Title: PRSS8 – Serine protease 8, Sus scrofa

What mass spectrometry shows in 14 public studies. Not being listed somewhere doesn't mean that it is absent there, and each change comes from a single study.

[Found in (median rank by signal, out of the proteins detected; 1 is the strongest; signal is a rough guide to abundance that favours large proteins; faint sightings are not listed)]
proximal colon — #740 of 3500 (1 study)
IPEC-J2 cells (Sus scrofa with Salmonella enterica) — #670 of 2100 (1 study)
distal colon — #840 of 3200 (1 study)
IPEC-J2 cells — #770 of 2000 (1 study)
jejunum — #1000 of 3500 (1 study)
sperm — #720 of 1500 (2 studies, 550 to 880)
stomach fundus — #1000 of 2400 (1 study)
sperm — #860 of 1700 (1 study)
anterior pituitary cells — #2500 of 6400 (1 study)
pituitary gland — #2500 of 6400 (1 study)
pancreas — #3700 of 6900 (1 study)
lung — #3700 of 6100 (1 study)
pancreatic ductal organoids — #4900 of 8300 (1 study)

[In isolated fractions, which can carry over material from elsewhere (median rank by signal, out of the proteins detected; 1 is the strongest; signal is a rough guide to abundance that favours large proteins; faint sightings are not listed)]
seminal plasma, extracellular vesicles — #130 of 1500 (4 studies, 75 to 290)